Title: ydcT, Uncharacterized ABC transporter ATP-binding protein YdcT, Escherichia coli

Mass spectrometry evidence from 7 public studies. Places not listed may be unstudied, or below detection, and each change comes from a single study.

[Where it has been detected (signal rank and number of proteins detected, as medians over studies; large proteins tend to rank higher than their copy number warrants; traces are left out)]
- biofilm; no. 1000 of 2100 (2 studies, 960 to 1100)
- cultured cells; no. 1300 of 2300 (2 studies, 1100 to 1400)

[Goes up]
- sdsR deletion vs wild type, in Escherichia coli K-12 MG1655 cells grown in Gutnick minimal medium and nitrogen-starved for 24 h: 1.6-fold (n=3)
- K4M* strain vs K4e parental strain, during mevalonate production, in engineered formatotrophic Escherichia coli K4 strains carrying the mevalonate pathway plasmid: 2.2-fold (n=4)
- evolved K4Me1 vs K4e parental strain, during mevalonate production, in engineered formatotrophic Escherichia coli K4 strains carrying the mevalonate pathway plasmid: 2.8-fold (n=4)
- evolved K4Me2 vs K4e parental strain, in engineered formatotrophic Escherichia coli K4 strains: quantified only in K4Me2 (n=3)

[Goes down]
- lon E240K suppressor vs rnpA49 parent, both at 30 C, in Escherichia coli K-12 MG1655 cultures: 2-fold (n=2)
- lon E240K suppressor vs rnpA49 parent, both at 40 C, in Escherichia coli K-12 MG1655 cultures: 2.7-fold (n=2)
- 5x rnpA49 amplification vs rnpA49 parent, both at 40 C, in Escherichia coli K-12 MG1655 cultures: 1.4-fold (n=2)